Title: Neurospora crassa NCU01861 – Short chain dehydrogenase/reductase family protein

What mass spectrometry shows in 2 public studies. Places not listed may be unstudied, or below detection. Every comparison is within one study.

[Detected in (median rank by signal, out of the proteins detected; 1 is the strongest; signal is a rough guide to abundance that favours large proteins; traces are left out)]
  conidia [rank 650 of 3600 (1 study)]
  mycelium [rank 1000 of 3600 (1 study)]
  cultured cells [rank 1800 of 3600 (1 study)]